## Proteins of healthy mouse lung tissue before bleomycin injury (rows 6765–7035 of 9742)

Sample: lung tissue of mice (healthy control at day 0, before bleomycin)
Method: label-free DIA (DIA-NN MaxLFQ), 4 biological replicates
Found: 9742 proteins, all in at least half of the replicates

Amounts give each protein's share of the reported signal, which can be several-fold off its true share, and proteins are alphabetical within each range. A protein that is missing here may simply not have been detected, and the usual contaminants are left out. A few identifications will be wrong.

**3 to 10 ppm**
ATP-binding cassette sub-family C member 2 (Abcc2) [Q8VI47]; 1-acylglycerol-3-phosphate O-acyltransferase ABHD5 (Abhd5) [Q9DBL9]; Acetylcholinesterase (Ache) [P21836]; ADAMTS-like 5 (Adamtsl5) [D3Z689]; Adenylate cyclase type 7 (Adcy7) [P51829]; Adhesion G protein-coupled receptor A2 (Adgra2) [Q91ZV8]; Adhesion G-protein coupled receptor G1 (Adgrg1) [Q8K209]; 1-acyl-sn-glycerol-3-phosphate acyltransferase epsilon (Agpat5) [Q9D1E8]; Aquaporin-4 (Aqp4) [P55088]; Rho GTPase-activating protein 30 (Arhgap30) [Q640N3]; Rho guanine nucleotide exchange factor 10-like protein (Arhgef10l) [A2AWP8]; AT-rich interactive domain-containing protein 4B (Arid4b) [A2CG63]; Neutral ceramidase (Asah2) [Q9JHE3]; Beclin 1-associated autophagy-related key regulator (Atg14) [Q8CDJ3]; Autophagy-related protein 2 homolog A (Atg2a) [Q6P4T0]; Ataxin 7-like 1 (Atxn7l1) [B2RW07]; BBSome complex member BBS2 (Bbs2) [Q9CWF6]; Dehydrogenase/reductase SDR family member 6 (Bdh2) [Q8JZV9]; Biogenesis of lysosome-related organelles complex 1 subunit 2 (Bloc1s2) [Q9CWG9]; BMP-binding endothelial regulator protein (Bmper) [Q8CJ69]; Breast cancer metastasis-suppressor 1-like protein (Brms1l) [Q3U1T3]; Tyrosine-protein kinase BTK (Btk) [P35991]; Bystin (Bysl) [O54825]; Glycoprotein-N-acetylgalactosamine 3-beta-galactosyltransferase 1 (C1galt1) [Q9JJ06]; C2 domain-containing protein 5 (C2cd5) [Q7TPS5]; Splicing factor Cactin (Cactin) [Q9CS00]; Calmodulin-regulated spectrin-associated protein 1 (Camsap1) [A2AHC3]; Coiled-coil and C2 domain-containing protein 2A (Cc2d2a) [Q8CFW7].
Coiled-coil domain-containing protein 158 (Ccdc158) [Q8CDI6]; Centriolar coiled-coil protein of 110 kDa (Ccp110) [Q7TSH4]; CMRF35-like molecule 1 (Cd300lf) [Q6SJQ7]; Cyclin-dependent kinase 1 (Cdk1) [P11440]; Cyclin-dependent kinase 19 (Cdk19) [Q8BWD8]; Cadherin EGF LAG seven-pass G-type receptor 1 (Celsr1) [O35161]; Centrosomal protein of 68 kDa (Cep68) [Q8C0D9]; Centrosomal protein of 89 kDa (Cep89) [Q9CZX2]; Carboxylesterase 1E (Ces1e) [Q64176]; Cilia- and flagella-associated protein 251 (Cfap251) [E9Q743]; Cilia- and flagella-associated protein 44 (Cfap44) [E9Q5M6]; Cilia- and flagella-associated protein 70 (Cfap70) [D3YVL2]; Cilia- and flagella-associated protein 77 (Cfap77) [A0A087WRI3]; Chromodomain-helicase-DNA-binding protein 1 (Chd1) [P40201]; Chitinase-like protein 4 (Chil4) [Q91Z98]; Chromatin accessibility complex protein 1 (Chrac1) [Q9JKP8]; Cytosolic iron-sulfur assembly component 3 (Ciao3) [Q7TMW6]; C-type lectin domain family 2 member D (Clec2d) [Q91V08]; Cytidine monophosphate-N-acetylneuraminic acid hydroxylase (Cmah) [Q61419]; Collagen alpha-1(XXVIII) chain (Col28a1) [Q2UY11]; Carbamoyl-phosphate synthase [ammonia], mitochondrial (Cps1) [Q8C196]; EF-hand calcium-binding domain-containing protein 4A (Cracr2b) [Q80ZJ8]; Cathepsin W (Ctsw) [P56203]; Neuferricin (Cyb5d2) [Q5SSH8]; Cytochrome P450, family 4, subfamily f, polypeptide 39 (Cyp4f39) [A6H653]; DDB1- and CUL4-associated factor 13 (Dcaf13) [Q6PAC3]; Doublecortin domain-containing protein 2 (Dcdc2) [Q5DU00]; DCN1-like protein 3 (Dcun1d3) [Q8K0V2].
ATP-dependent DNA helicase DDX31 (Ddx31) [Q6NZQ2]; Diacylglycerol kinase theta (Dgkq) [Q6P5E8]; Dickkopf-related protein 3 (Dkk3) [Q9QUN9]; Dynein axonemal light chain 4 (Dnal4) [Q9DCM4]; Axonemal dynein light intermediate polypeptide 1 (Dnali1) [Q8BVN8]; Deoxyribonuclease-1-like 1 (Dnase1l1) [Q9D7J6]; Cytoplasmic dynein 2 intermediate chain 1 (Dync2i1) [Q8C761]; Double zinc ribbon and ankyrin repeat-containing protein 1 (Dzank1) [Q8C008]; EEF1A lysine methyltransferase 1 (Eef1akmt1) [Q9CY45]; EF-hand calcium-binding domain-containing protein 14 (Efcab14) [Q8BGQ6]; ELMO domain-containing protein 2 (Elmod2) [Q8BGF6]; Ribosomal RNA small subunit methyltransferase NEP1 (Emg1) [O35130]; Ectonucleoside triphosphate diphosphohydrolase 4 (Entpd4) [Q9DBT4]; GTPase Era, mitochondrial (Eral1) [Q9CZU4]; ERO1-like protein beta (Ero1b) [Q8R2E9]; 40-kDa huntingtin-associated protein (F8a1) [Q00558]; Protein FAM162A (Fam162a) [Q9D6U8]; F-box only protein 38 (Fbxo38) [Q8BMI0]; F-box only protein 9 (Fbxo9) [Q8BK06]; F-box/WD repeat-containing protein 11 (Fbxw11) [Q5SRY7]; F-box/WD repeat-containing protein 8 (Fbxw8) [Q8BIA4]; High affinity immunoglobulin gamma Fc receptor I (Fcgr1) [P26151]; Protein fem-1 homolog B (Fem1b) [Q9Z2G0]; FYVE, RhoGEF and PH domain-containing protein 3 (Fgd3) [O88842]; Bis(5'-adenosyl)-triphosphatase (Fhit) [O89106]; Filamin-A-interacting protein 1 (Filip1) [Q9CS72]; FLYWCH-type zinc finger-containing protein 1 (Flywch1) [Q8CI03]; Putative gag-pol protein (gag-pol) [Q1W5W7].
Polypeptide N-acetylgalactosaminyltransferase 11 (Galnt11) [Q921L8]; Glycosyltransferase 8 domain-containing protein 1 (Glt8d1) [Q6NSU3]; Guanine nucleotide-binding protein subunit alpha-14 (Gna14) [P30677]; Glycerol-3-phosphate acyltransferase 1, mitochondrial (Gpam) [Q61586]; Glycerol-3-phosphate acyltransferase 4 (Gpat4) [Q8K2C8]; Alanine aminotransferase 2 (Gpt2) [Q8BGT5]; Glutathione peroxidase 2 (Gpx2) [Q9JHC0]; Glutathione S-transferase Mu 3 (Gstm3) [P19639]; Histone acetyltransferase type B catalytic subunit (Hat1) [Q8BY71]; HAUS augmin-like complex subunit 7 (Haus7) [Q8BKT8]; Histone deacetylase 3 (Hdac3) [O88895]; Heat shock protein beta-2 (Hspb2) [Q99PR8]; Islet cell autoantigen 1 (Ica1) [P97411]; Little elongation complex subunit 1 (Ice1) [E9Q286]; Protein-S-isoprenylcysteine O-methyltransferase (Icmt) [Q9EQK7]; Interferon activated gene 207 (Ifi207) [D3Z2E7]; Immunoglobulin kappa chain variable 9-120 (Igkv9-120) [P01639]; U3 small nucleolar ribonucleoprotein protein IMP3 (Imp3) [Q921Y2]; Inositol-tetrakisphosphate 1-kinase (Itpk1) [Q8BYN3]; Inositol 1,4,5-trisphosphate receptor-interacting protein-like 2 (Itpripl2) [Q3UV16]; Tyrosine-protein kinase JAK2 (Jak2) [Q62120]; Junctophilin-1 (Jph1) [Q9ET80]; Katanin p60 ATPase-containing subunit A1 (Katna1) [Q9WV86]; BTB/POZ domain-containing protein KCTD21 (Kctd21) [Q3URF8]; Protein hinderin (Kiaa1328) [Q6NZK5]; DNA/RNA-binding protein KIN17 (Kin) [Q8K339]; Kelch-like protein 41 (Klhl41) [A2AUC9]; Histone-lysine N-methyltransferase 2D (Kmt2d) [Q6PDK2].
DNA ligase 1 (Lig1) [P37913]; Protein LLP homolog (Llph) [Q9D945]; Leucine-rich repeat-containing protein 14 (Lrrc14) [Q8VC16]; Leucine-rich repeat-containing protein 45 (Lrrc45) [Q8CIM1]; Latent-transforming growth factor beta-binding protein 3 (Ltbp3) [Q61810]; Melanoma-associated antigen D1 (Maged1) [Q9QYH6]; Mitogen-activated protein kinase kinase kinase 7 (Map3k7) [Q62073]; Mitogen-activated protein kinase kinase kinase kinase 1 (Map4k1) [P70218]; Mitogen-activated protein kinase 7 (Mapk7) [Q9WVS8]; MAP/microtubule affinity-regulating kinase 4 (Mark4) [Q8CIP4]; Microtubule-associated serine/threonine-protein kinase 3 (Mast3) [Q3U214]; Metallo-beta-lactamase domain-containing protein 1 (Mblac1) [Q8BWY4]; N(6)-adenosine-methyltransferase non-catalytic subunit METTL14 (Mettl14) [Q3UIK4]; tRNA N(3)-cytidine methyltransferase METTL2 (Mettl2) [Q8BMK1]; Major facilitator superfamily domain-containing protein 8 (Mfsd8) [Q8BH31]; Methylated-DNA--protein-cysteine methyltransferase (Mgmt) [P26187]; Proliferation marker protein Ki-67 (Mki67) [E9PVX6]; Target of rapamycin complex subunit LST8 (Mlst8) [Q9DCJ1]; Protein MMS22-like (Mms22l) [B1AUR6]; M-phase phosphoprotein 8 (Mphosph8) [Q3TYA6]; Large ribosomal subunit protein bL17m (Mrpl17) [Q9D8P4]; Large ribosomal subunit protein bL28m (Mrpl28) [Q9D1B9]; Large ribosomal subunit protein uL4m (Mrpl4) [Q9DCU6]; Large ribosomal subunit protein mL66 (Mrps18a) [Q99N85]; Small ribosomal subunit protein mS25 (Mrps25) [Q9D125]; Small ribosomal subunit protein bS1m (Mrps28) [Q9CY16]; Magnesium transporter MRS2 homolog, mitochondrial (Mrs2) [Q5NCE8]; Myb/SANT-like DNA-binding domain-containing protein 4 (Msantd4) [Q91YU3].
Male-specific lethal 1 homolog (Msl1) [Q6PDM1]; Myosin regulatory light chain 2, ventricular/cardiac muscle isoform (Myl2) [P51667]; Mitotic-spindle organizing protein 2 (Mzt2) [Q9CQ25]; N-acetylated alpha-linked acidic dipeptidase-like 2 (Naaladl2) [A0A0N4SUJ3]; Condensin complex subunit 1 (Ncapd2) [Q8K2Z4]; Arginine-hydroxylase NDUFAF5, mitochondrial (Ndufaf5) [A2APY7]; Serine/threonine-protein kinase Nek4 (Nek4) [Q9Z1J2]; Sialidase-3 (Neu3) [Q9JMH7]; Notchless protein homolog 1 (Nle1) [Q8VEJ4]; Thioredoxin domain-containing protein 6 (Nme9) [A0A1L1SUL6]; Nucleolar protein 6 (Nol6) [Q8R5K4]; Nucleolar protein 14 (Nop14) [Q8R3N1]; Carboxyl-terminal PDZ ligand of neuronal nitric oxide synthase protein (Nos1ap) [Q9D3A8]; Neurogenic locus notch homolog protein 2 (Notch2) [O35516]; Neurogenic locus notch homolog protein 4 (Notch4) [P31695]; Neuronal PAS domain-containing protein 2 (Npas2) [P97460]; E3 SUMO-protein ligase NSE2 (Nsmce2) [Q91VT1]; 5-cytosine rRNA methyltransferase NSUN4 (Nsun4) [Q9CZ57]; Protocadherin-12 (Pcdh12) [O55134]; Protocadherin gamma-A4 (Pcdhga4) [Q91XY4]; Phosphoenolpyruvate carboxykinase, cytosolic [GTP] (Pck1) [Q9Z2V4]; Phagosome assembly factor 1 (Phaf1) [Q922R1]; Phosphate-regulating neutral endopeptidase PHEX (Phex) [P70669]; PTB-containing, cubilin and LRP1-interacting protein (Pid1) [Q3UBG2]; GPI ethanolamine phosphate transferase 3, catalytic subunit (Pigo) [Q9JJI6]; Paired immunoglobulin-like receptor B (Pirb) [P97484]; Pleckstrin homology domain-containing family D member 1 (Plekhd1) [B2RPU2]; Plasminogen receptor (KT) (Plgrkt) [Q9D3P8].
Patatin-like phospholipase domain-containing protein 2 (Pnpla2) [Q8BJ56]; DNA polymerase alpha subunit B (Pola2) [P33611]; DNA polymerase delta subunit 3 (Pold3) [Q9EQ28]; DNA polymerase subunit gamma-1 (Polg) [P54099]; Periphilin-1 (Pphln1) [Q8K2H1]; RelA-associated inhibitor (Ppp1r13l) [Q5I1X5]; Protein phosphatase 1 regulatory subunit 37 (Ppp1r37) [Q8BKR5]; 3222402P14Rik protein (Ppp2r3a) [B2RXC8]; Serine/threonine-protein kinase D3 (Prkd3) [Q8K1Y2]; Protein arginine N-methyltransferase 6 (Prmt6) [Q6NZB1]; Vitamin K-dependent protein Z (Proz) [Q9CQW3]; Receptor-type tyrosine-protein phosphatase S (Ptprs) [B0V2N1]; Rab11 family-interacting protein 2 (Rab11fip2) [G3XA57]; Ras-related protein Rab-31 (Rab31) [Q921E2]; Ras-related protein Rab-38 (Rab38) [Q8QZZ8]; Ras GTPase-activating protein 2 (Rasa2) [P58069]; Rabenosyn-5 (Rbsn) [Q80Y56]; RNA 3'-terminal phosphate cyclase-like protein (Rcl1) [Q9JJT0]; Riboflavin kinase (Rfk) [Q8CFV9]; Guanine nucleotide exchange factor subunit RIC1 (Ric1) [Q69ZJ7]; Serine/threonine-protein kinase RIO1 (Riok1) [Q922Q2]; E3 ubiquitin-protein ligase RNF139 (Rnf139) [Q7TMV1]; RING finger protein 141 (Rnf141) [Q99MB7]; 40S ribosomal protein S4 (Rps4l) [Q3V1Z5]; Ribosomal RNA-processing protein 8 (Rrp8) [Q9DB85]; Radial spoke head protein 3 homolog A (Rsph3a) [Q3UFY4]; Runt-related transcription factor 1 (Runx1) [Q03347]; AP-4 complex accessory subunit RUSC2 (Rusc2) [Q80U22].
RWD domain-containing protein 4 (Rwdd4) [Q9CPR1]; Sphingosine 1-phosphate receptor 3 (S1pr3) [Q9Z0U9]; SAYSvFN domain-containing protein 1 (Saysd1) [Q8K190]; Serine/threonine-protein kinase SBK2 (Sbk2) [P0C5K1]; Splicing factor, arginine/serine-rich 19 (Scaf1) [Q5U4C3]; SR-related and CTD-associated factor 4 (Scaf4) [Q7TSH6]; S phase cyclin A-associated protein in the ER (Scaper) [B2RXS3]; Epithelial sodium channel subunit gamma (Scnn1g) [Q9WU39]; Protein SDA1 homolog (Sdad1) [Q80UZ2]; Selenoprotein S (Selenos) [Q9BCZ4]; Semaphorin-4B (Sema4b) [Q62179]; Semaphorin-6D (Sema6d) [Q76KF0]; Sentrin-specific protease 6 (Senp6) [Q6P7W0]; Small G protein signaling modulator 3 (Sgsm3) [Q8VCZ6]; Suppressor of IKBKE 1 (Sike1) [Q9CPR7]; Signaling lymphocytic activation molecule (Slamf1) [Q9QUM4]; Monocarboxylate transporter 2 (Slc16a7) [O70451]; Organic cation/carnitine transporter 2 (Slc22a5) [Q9Z0E8]; Long-chain fatty acid transport protein 2 (Slc27a2) [O35488]; Solute carrier family 22 member 18 (Slc67a1) [Q78KK3]; Sodium/hydrogen exchanger 7 (Slc9a7) [Q8BLV3]; Structural maintenance of chromosomes protein 6 (Smc6) [Q924W5]; Nonsense-mediated mRNA decay factor SMG9 (Smg9) [Q9DB90]; Acid sphingomyelinase-like phosphodiesterase 3b (Smpdl3b) [P58242]; Transcription factor Sp3 (Sp3) [O70494]; Spermatogenesis-associated serine-rich protein 2 (Spats2) [Q8K1N4]; 28S rRNA (uridine-N(3))-methyltransferase (Spout1) [Q3UHX9]; Type 2 lactosamine alpha-2,3-sialyltransferase (St3gal6) [Q8VIB3].
AMSH-like protease (Stambpl1) [Q76N33]; Extracellular sulfatase Sulf-1 (Sulf1) [Q8K007]; Polycomb protein Suz12 (Suz12) [Q80U70]; Synapse defective 1, Rho GTPase, homolog 2 (C. elegans) (Syde2) [E9PUP1]; Nesprin-3 (Syne3) [Q4FZC9]; Synaptogyrin-1 (Syngr1) [O55100]; TATA-box binding protein associated factor 4 (Taf4) [E9QAP7]; Transport and Golgi organization 2 homolog (Tango2) [P54797]; Protein broad-minded (Tbc1d32) [Q3URV1]; Dimethyladenosine transferase 1, mitochondrial (Tfb1m) [Q8JZM0]; TERF1-interacting nuclear factor 2 (Tinf2) [Q9QXG9]; Transmembrane protein 94 (Tmem94) [Q7TSH8]; Tumor necrosis factor alpha-induced protein 2 (Tnfaip2) [Q61333]; Tumor necrosis factor receptor superfamily member 14 (Tnfrsf14) [Q80WM9]; TNFAIP3-interacting protein 1 (Tnip1) [Q9WUU8]; E3 ubiquitin-protein ligase TRIM33 (Trim33) [Q99PP7]; Transient receptor potential cation channel subfamily M member 7 (Trpm7) [Q923J1]; Tumor suppressor candidate 2 (Tusc2) [Q9WVF8]; Ubiquitin-associated protein 1 (Ubap1) [Q8BH48]; E3 ubiquitin-protein ligase (Ubr3) [F6QC57]; UDP-glucose glycoprotein glucosyltransferase 2 (Uggt2) [E9Q4X2]; Serine/threonine-protein kinase ULK1 (Ulk1) [O70405]; Protein unc-13 homolog B (Unc13b) [Q9Z1N9]; Ubiquinol-cytochrome c reductase complex assembly factor 2 (Uqcc2) [Q9CQY6]; U3 small nucleolar RNA-associated protein 15 homolog (Utp15) [Q8C7V3]; Tubulinyl-Tyr carboxypeptidase 1 (Vash1) [Q8C1W1]; Vacuolar protein sorting-associated protein 37C (Vps37c) [Q8R105]; WW domain-binding protein 4 (Wbp4) [Q61048].
WW domain-containing oxidoreductase (Wwox) [Q91WL8]; WW domain-containing transcription regulator protein 1 (Wwtr1) [Q9EPK5]; Xin actin-binding repeat-containing protein 1 (Xirp1) [O70373]; Xylulose kinase (Xylb) [Q3TNA1]; Z-DNA-binding protein 1 (Zbp1) [Q9QY24]; Zinc finger and BTB domain-containing protein 1 (Zbtb1) [Q91VL9]; Zinc finger and BTB domain-containing protein 44 (Zbtb44) [Q8R0A2]; Palmitoyltransferase ZDHHC6 (Zdhhc6) [Q9CPV7]; Zinc finger protein 651 (Zfp651) [E9PZ11]; Zinc finger FYVE domain-containing protein 26 (Zfyve26) [Q5DU37]; Zinc finger protein with KRAB and SCAN domains 1 (Zkscan1) [Q8BGS3]; Zinc finger protein 143 (Znf143) [O70230]; Zinc finger protein 219 (Znf219) [Q6IQX8]; Zinc finger protein 263 (Znf263) [Q8CF60]; Zinc finger protein 280C (Znf280c) [Q6P3Y5]; E3 SUMO-protein ligase ZNF451 (Znf451) [Q8C0P7]; Zinc finger protein 511 (Znf511) [Q6P0X2]; Zinc finger protein 593 (Znf593) [Q9DB42]; Zinc finger protein 652 (Znf652) [Q5DU09].